## rplY 50S ribosomal protein L25 in Vibrio parahaemolyticus

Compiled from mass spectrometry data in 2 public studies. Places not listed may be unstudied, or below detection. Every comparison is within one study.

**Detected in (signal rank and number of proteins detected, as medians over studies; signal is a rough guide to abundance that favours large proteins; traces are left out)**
- biofilm	#140 of 1600 (1 study)
- cultured cells	#250 of 2200 (1 study)

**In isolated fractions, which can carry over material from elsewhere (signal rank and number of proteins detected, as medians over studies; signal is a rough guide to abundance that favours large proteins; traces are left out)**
- cultured cells, culture medium	#190 of 790 (1 study)